Title: ARG80 – Arginine metabolism regulation protein I, Saccharomyces cerevisiae [P07249]

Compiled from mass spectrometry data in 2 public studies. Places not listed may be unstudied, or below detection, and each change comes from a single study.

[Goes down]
Saccharomyces cerevisiae BY4741 cells; 2 h glycerol at 37°C vs glucose, wild type: 2.6× (n=4)

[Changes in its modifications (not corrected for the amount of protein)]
S11 phosphorylation (P07249): Saccharomyces cerevisiae wild-type cells grown in synthetic dextrose complete medium; nitrogen starvation vs exponential growth, wild type: 1.7× higher (n=6)
S34 phosphorylation (P07249): Saccharomyces cerevisiae wild-type cells grown in synthetic dextrose complete medium; nitrogen starvation vs exponential growth, wild type: 2.8× lower (n=6)